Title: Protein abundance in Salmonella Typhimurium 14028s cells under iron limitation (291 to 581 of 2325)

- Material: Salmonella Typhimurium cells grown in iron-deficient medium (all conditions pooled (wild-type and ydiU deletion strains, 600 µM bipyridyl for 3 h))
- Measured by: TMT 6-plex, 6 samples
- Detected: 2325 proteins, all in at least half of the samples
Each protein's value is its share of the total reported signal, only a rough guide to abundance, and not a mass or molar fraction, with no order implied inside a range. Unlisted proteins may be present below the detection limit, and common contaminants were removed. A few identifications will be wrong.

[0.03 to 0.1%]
gene_name	protein_name
aas	Bifunctional protein Aas
accA	Acetyl-coenzyme A carboxylase carboxyl transferase subunit alpha
ackA	Acetate kinase
acnA	Aconitate hydratase
aefA	Potassium efflux protein KefA
agp	Glucose-1-phosphatase/inositol phosphatase
aldB	Aldehyde dehydrogenase B
amn	AMP nucleosidase
arcB	Aerobic respiration control sensor protein
aroC	Chorismate synthase
aroD	3-dehydroquinate dehydratase
artI	Arginine transport system
asnB	Asparagine synthetase B
atpF	ATP synthase subunit b
bglX	Periplasmic beta-D-glucoside glucohydrolase
cfa	Cyclopropane fatty acyl phospholipid synthase
cmk	Cytidylate kinase
cpdB	Bifunctional 2,3-cyclic nucleotide 2-phosphodiesterase/3-nucleotidase periplasmic protein
creA	Protein CreA
cueO	Multicopper oxidase
cydA	Cytochrome d terminal oxidase polypeptide subunit I
cyoA	Ubiquinol oxidase subunit 2
cyoB	Cytochrome o ubiquinol oxidase subunit I
cysQ	3(2),5-bisphosphate nucleotidase CysQ
cysS	Cysteine--tRNA ligase
dacA	D-alanyl-D-alanine carboxypeptidase fraction A
dapA	4-hydroxy-tetrahydrodipicolinate synthase
dapD	2,3,4,5-tetrahydropyridine-2,6-dicarboxylate N-succinyltransferase
ddl_1	D-alanine--D-alanine ligase
deaD	ATP-dependent RNA helicase DeaD
dfp	Coenzyme A biosynthesis bifunctional protein CoaBC
dnaA	Chromosomal replication initiator protein DnaA
dnaE	DNA polymerase III subunit alpha
dsbA	Thiol:disulfide interchange protein
dsbC	Thiol:disulfide interchange protein
dsbG	Thiol:disulfide interchange protein
dxs	1-deoxy-D-xylulose-5-phosphate synthase
eco	Ecotin
emrR	Transcriptional repressor MprA
engA	GTPase Der
exbB	Biopolymer transport protein ExbB
fabA	3-hydroxydecanoyl-[acyl-carrier-protein] dehydratase
fabD	Malonyl CoA-acyl carrier protein transacylase
fabF	3-oxoacyl-[acyl-carrier-protein] synthase 2
fbaB	Fructose-bisphosphate aldolase
fbp	Fructose-1,6-bisphosphatase class 1
fepE	Ferric enterobactin transport protein FepE
fes	Enterobactin/ferric enterobactin esterase
ffh	Signal recognition particle protein
fhuE	Ferric-rhodotorulic acid outer membrane transporter
fimC	Periplasmic chaperone
fimD	Outer membrane usher protein
fklB	Peptidyl-prolyl cis-trans isomerase
fliY	Cystine transporter subunit
folD	Bifunctional protein FolD
folE	GTP cyclohydrolase 1
frdA	Fumarate reductase flavoprotein subunit
fruA	Fructose-specific PTS system IIBC component
ftsK	DNA translocase FtsK
ftsN	Cell division protein FtsN
galF	UTP--glucose-1-phosphate uridylyltransferase subunit GalF
galU	UTP--glucose-1-phosphate uridylyltransferase
garR	2-hydroxy-3-oxopropionate reductase
gcd	Glucose dehydrogenase
glmM	Phosphoglucosamine mutase
glmU	Bifunctional protein GlmU
glnB	Nitrogen regulatory protein P-II 1
glnD	Bifunctional uridylyltransferase/uridylyl-removing enzyme
glnH	Glutamine ABC transporter periplasmic protein
gltI	Glutamate and aspartate transporter subunit
glyQ	Glycine--tRNA ligase alpha subunit
gmhA	Phosphoheptose isomerase
grpE	Protein GrpE
grxB	Glutaredoxin 2
gshB	Glutathione synthetase
gsp	Bifunctional glutathionylspermidine amidase/glutathionylspermidine synthetase
guaC	GMP reductase
gudD	D-glucarate dehydratase
hemL	Glutamate-1-semialdehyde 2,1-aminomutase
hemX	Putative uroporphyrinogen III C-methyltransferase
hflC	Protein HflC
hflX	GTPase HflX
hisJ	Histidine transport protein
hlpA	Periplasmic chaperone
hrpA	ATP-dependent RNA helicase HrpA
hslO	33 kDa chaperonin
htrA	Periplasmic serine endoprotease DegP-like
hupA	Transcriptional regulator HU subunit alpha
ilvD	Dihydroxy-acid dehydratase
iroB	Putative glycosyl transferase
ispG	4-hydroxy-3-methylbut-2-en-1-yl diphosphate synthase (flavodoxin)
kbl	2-amino-3-ketobutyrate coenzyme A ligase
lepA	Elongation factor 4
lexA	LexA repressor
ligA	DNA ligase
lipA	Lipoyl synthase
lpxA	Acyl-[acyl-carrier-protein]--UDP-N-acetylglucosamine O-acyltransferase
lrp	Leucine-responsive transcriptional regulator
luxS	S-ribosylhomocysteine lyase
malK	Maltose/maltodextrin import ATP-binding protein MalK
malP	Alpha-1,4 glucan phosphorylase
manZ	Mannose-specific PTS system protein IID
mdh	Malate dehydrogenase
mdoD	Glucans biosynthesis protein D
mdoH	Glucans biosynthesis glucosyltransferase H
metL	Bifunctional aspartokinase/homoserine dehydrogenase
mglA	Galactose/methyl galaxtoside transporter ATP-binding protein
minE	Cell division topological specificity factor
mrcA	Peptidoglycan synthetase
mreB	Rod shape-determining protein
mrp	Iron-sulfur cluster carrier protein
mtlA	Mannitol-specific enzyme IIABC component
mukF	Chromosome partition protein MukF
murD	UDP-N-acetylmuramoylalanine--D-glutamate ligase
mutS	DNA mismatch repair protein MutS
nadE	NH(3)-dependent NAD(+) synthetase
nagA	N-acetylglucosamine-6-phosphate deacetylase
nagZ	Beta-hexosaminidase
nanE	Putative N-acetylmannosamine-6-phosphate 2-epimerase
ndh	Respiratory NADH dehydrogenase 2
nemA	N-ethylmaleimide reductase
nifU	Iron-sulfur cluster assembly scaffold protein IscU
nuoF	NADH-quinone oxidoreductase subunit F
nuoG	NADH-quinone oxidoreductase
nusB	Transcription antitermination protein NusB
oafA	O-antigen acetylase
obgE	GTPase Obg
oppA	Oligopeptide transport protein
osmE	DNA-binding transcriptional activator OsmE
osmY	Periplasmic protein
otsA	Trehalose-6-phosphate synthase
pal	Peptidoglycan-associated protein
parB	Plasmid partition protein B
parE	DNA topoisomerase 4 subunit B
pckA	Phosphoenolpyruvate carboxykinase (ATP)
pcnB	Poly(A) polymerase I
pdxJ	Pyridoxine 5-phosphate synthase
pepP	Proline aminopeptidase P II
pepQ	Xaa-Pro dipeptidase
pfkA	ATP-dependent 6-phosphofructokinase
pfkB	Phosphofructokinase
pheA	Bifunctional chorismate mutase/prephenate dehydratase
phoL	Putative phosphate starvation-inducible protein
phoN	Acid phosphatase
phoP	Virulence transcriptional regulatory protein PhoP
plsB	Glycerol-3-phosphate acyltransferase
pmbA	Peptidase PmbA
pmgI	2,3-bisphosphoglycerate-independent phosphoglycerate mutase
ppa	Inorganic pyrophosphatase
ppiA	Peptidyl-prolyl cis-trans isomerase
pqiB	Paraquat-inducible protein B
prfB	Peptide chain release factor 2
prfC	Peptide chain release factor 3
proB	Glutamate 5-kinase
proQ	RNA chaperone ProQ
proV	Glycine betaine transporter ATP-binding subunit
prsA	Ribose-phosphate pyrophosphokinase
pspA	Phage shock protein PspA
pssA	Phosphatidylserine synthase
pstS	Phosphate-binding protein PstS
ptsG	Glucose-specific PTS system IIBC components
ptsP	Fused phosphoenolpyruvate-protein phosphotransferase PtsP/GAF domain-containing protein
purD	Phosphoribosylamine--glycine ligase
purG	Phosphoribosylformylglycinamidine synthase
pyrF	Orotidine 5-phosphate decarboxylase
recA	Protein RecA
relA	GDP/GTP pyrophosphokinase
rfaY	Lipopolysaccharide core biosynthesis protein
rfbA	Glucose-1-phosphate thymidylyltransferase
rfbD	dTDP-4-dehydrorhamnose reductase
rfbK	Phosphomannomutase
rfbM	Mannose-1-phosphate guanylyltransferase
rfbN	Rhamnosyl transferase
rhlE	ATP-dependent RNA helicase RhlE
ribD	Riboflavin biosynthesis protein RibD
rluC	Pseudouridine synthase
rob	Transcriptional regulator
rplE	50S ribosomal protein L5
rplF	50S ribosomal protein L6
rplQ	50S ribosomal protein L17
rplR	50S ribosomal protein L18
rplT	50S ribosomal protein L20
rplU	50S ribosomal protein L21
rplX	50S ribosomal protein L24
rpmB	50S ribosomal protein L28
rpsF	30S ribosomal protein S6
rpsG	30S ribosomal protein S7
rpsI	30S ribosomal protein S9
rpsU	30S ribosomal protein S21
sdaA	L-serine dehydratase
secY	Protein translocase subunit SecY
selD	Selenide, water dikinase
serS	Serine--tRNA ligase
slt	Lytic murein transglycosylase
slyB	Putative outer membrane lipoprotein
sohB	Putative periplasmic protease
speA	Biosynthetic arginine decarboxylase
speB	Agmatinase
spy	Periplasmic protein
srmB	ATP-dependent RNA helicase SrmB
ssb	Single-stranded DNA-binding protein
STM14_0191	Putative restriction endonuclease
STM14_1173	ATP-dependent Clp protease proteolytic subunit
STM14_1223	Putative cytoplasmic protein
STM14_2023	Putative aldo/keto reductase
STM14_2094	Putative catalase
STM14_2236	Putative inner membrane protein
STM14_2765	KAP NTPase domain-containing protein
STM14_2885	Putative transketolase
STM14_3004	Putative iron-dependent peroxidase
STM14_3105	Alpha-2-macroglobulin
STM14_3727	Putative regulatory protein
STM14_3796	Putative D-mannonate oxidoreductase
STM14_4308	Inner membrane lipoprotein DcrB
STM14_5450	Putative PTS permease
STM14_5569	Putative carbonic anhydrase
STM14_5574	Putative cytoplasmic protein
stpA	DNA-binding protein
sucC	Succinate--CoA ligase
sufS	Cysteine desulfurase
suhB	Nus factor SuhB
tatB	Sec-independent protein translocase protein TatB
tdh	L-threonine 3-dehydrogenase
tdk_1	Thymidylate kinase
tehB	Tellurite resistance protein TehB
tgt	Queuine tRNA-ribosyltransferase
thyA	Thymidylate synthase
tktB	Transketolase
tlpA	Alpha-helical coiled coil protein
tolB	Tol-Pal system protein TolB
tpx	Thiol peroxidase
traT	TraT complement resistance protein
trxB	Thioredoxin reductase
tsr	Methyl-accepting chemotaxis protein I
tyrR	DNA-binding transcriptional regulator TyrR
tyrS	Tyrosine--tRNA ligase
ucpA	Short chain dehydrogenase
udhA	Soluble pyridine nucleotide transhydrogenase
uup	ABC transporter ATPase component
uxaC	Uronate isomerase
uxuA	Mannonate dehydratase
xthA	Exonuclease III
yaaA	UPF0246 protein YaaA
yajO	Putative oxidoreductase
ybaB	Nucleoid-associated protein YbaB
ybeX	Putative transport protein
ybgF	Cell division coordinator CpoB
yccW	Ribosomal RNA large subunit methyltransferase I
ycfF	Purine nucleoside phosphoramidase
yciL	Pseudouridine synthase
ydaL	Smr domain-containing protein
ydgJ	Putative oxidoreductase
yeaD	Putative glucose-6-phosphate 1-epimerase
yebC	Probable transcriptional regulatory protein YebC
yegQ	Putative protease
yehZ	Putative transport protein
yfbU	UPF0304 protein YfbU
yfgA	Cytoskeleton protein RodZ
yfgM	Putative inner membrane protein
yfhP	HTH-type transcriptional regulator IscR
yfiF	Putative methyltransferase
ygaM	Uncharacterized protein
ygdH	Putative nucleotide binding protein
yggX	Probable Fe(2+)-trafficking protein
ygiB	UPF0441 protein YgiB
ygiC	Putative glutathionylspermidine synthase
ygiF	Putative cytoplasmic protein
ygiN	Putative cytoplasmic protein
yhbO	Putative intracellular proteinase
yhcB	Cytochrome d ubiquinol oxidase subunit III
yhjG	Putative inner membrane protein
yhjJ	Putative Zn-dependent peptidase
yhjL	Cellulose synthase subunit BcsC
yhjN	Cyclic di-GMP-binding protein
yigC	3-octaprenyl-4-hydroxybenzoate carboxy-lyase
yijP	Sulfatase domain-containing protein
yjbC	Pseudouridine synthase
yjbJ	Putative stress-response protein
yjdC	Putative transcriptional regulator
yjgA	UPF0307 protein YjgA
yliJ	Putative glutathione S-transferase
ynaF	Putative universal stress protein
yneB	3-hydroxy-5-phosphonooxypentane-2,4-dione thiolase
ynhG	LysM domain-containing protein
yniC	2-deoxyglucose-6-phosphatase
yojN	Phosphotransferase RcsD
yraP	BON domain-containing protein
yrbC	Putative transport protein
ytfE	Iron-sulfur cluster repair protein YtfE
ytfN	Putative periplasmic protein
zntA	Zinc/cadmium/mercury/lead-transporting ATPase